## Homo sapiens ADPRHL1 (Inactive ADP-ribosyltransferase ARH2)

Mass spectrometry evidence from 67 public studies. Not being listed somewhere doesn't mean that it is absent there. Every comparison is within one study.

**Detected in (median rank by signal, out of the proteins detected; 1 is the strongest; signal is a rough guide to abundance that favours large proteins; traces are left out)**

heart left ventricle | no. 210 of 3100 (5 studies, 130 to 430)
left ventricle myocardium | no. 220 of 2700 (3 studies, 200 to 330)
left ventricle | no. 320 of 5000 (5 studies, 210 to 350)
right ventricle myocardium | no. 260 of 2600 (1 study)
left atrium | no. 370 of 5300 (1 study)
cardiac organoids | no. 380 of 5200 (2 studies, 340 to 420)
myocardium | no. 330 of 2800 (1 study)
right atrium | no. 470 of 5200 (2 studies, 390 to 540)
heart | no. 430 of 3500 (4 studies, 300 to 550)
right atrial appendage | no. 460 of 3900 (1 study)
cardiac microtissue | no. 470 of 3300 (1 study)
skeletal muscle fibers | no. 400 of 2300 (6 studies, 170 to 720)
skeletal muscle | no. 400 of 2100 (17 studies, middle half 320 to 530)
soleus muscle | no. 610 of 4700 (2 studies, 290 to 940)
type 2 skeletal muscle fibers | no. 400 of 1900 (1 study)
iPSC-derived cardiomyocytes | no. 530 of 3300 (5 studies, 270 to 1400)
stem cell-derived cardiomyocyte aggregates | no. 690 of 4000 (1 study)
type 1 skeletal muscle fibers | no. 540 of 1900 (1 study)
iPSC-derived cardioids | no. 870 of 4600 (1 study)
interventricular septum | no. 1300 of 5400 (1 study)
muscle-tendon tissue | no. 1100 of 3000 (1 study)
iPSC-derived cardiac cells | no. 2700 of 6800 (1 study)
mitral valve | no. 2000 of 3000 (1 study)
NALM-6 cells | no. 3900 of 8100 (1 study)
midbrain organoids | no. 3700 of 6300 (1 study)
prefrontal cortex | no. 4600 of 8500 (1 study)
medulloblastoma | no. 4600 of 7200 (1 study)
white matter | no. 4600 of 6900 (1 study)
K562 cells | no. 5200 of 8100 (1 study)

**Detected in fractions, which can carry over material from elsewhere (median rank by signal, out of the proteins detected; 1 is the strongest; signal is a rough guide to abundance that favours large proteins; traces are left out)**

iPSC-derived cardiomyocytes, culture medium | no. 230 of 1500 (1 study)

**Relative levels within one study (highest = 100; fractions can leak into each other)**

HAL-01 cells 100, NALM-6 cells 80, P30-OHKUBO cells 79, NALL-1 cells 73, down to MOLT-16 cells 9

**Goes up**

Ngn2-induced neurons (18 days) vs hiPSCs, in human hiPSC-derived Ngn2-induced neurons vs human hiPSCs: 5.6× (n=2)
day 60 vs day 5 of maturation, cTnC D65A mutant, in human iPSC-derived cardiomyocytes: 330× (n=3)

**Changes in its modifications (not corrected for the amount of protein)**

K135 ubiquitylation (GlyGly on lysine) (Q8NDY3): atrial fibrillation vs sinus rhythm, in left atrial appendage tissue of patients undergoing cardiac valve surgery: 2.4× higher (n=3)